Drosophila melanogaster CG9393 Metaxin-1 homolog [Q9VHB6]

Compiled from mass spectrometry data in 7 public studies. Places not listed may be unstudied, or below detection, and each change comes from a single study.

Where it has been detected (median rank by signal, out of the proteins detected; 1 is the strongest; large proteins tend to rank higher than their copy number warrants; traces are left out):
prepupa: #2100 of 6900 (1 study)
testis: #2200 of 5700 (1 study)
larva: #2700 of 5100 (2 studies, 2100 to 3400)
S2R+ cells: #2700 of 4200 (1 study)
head: #3300 of 5800 (2 studies, 3100 to 3500)

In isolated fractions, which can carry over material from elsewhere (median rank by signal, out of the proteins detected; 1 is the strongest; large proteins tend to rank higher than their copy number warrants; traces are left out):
embryo, nucleus: #810 of 3600 (1 study)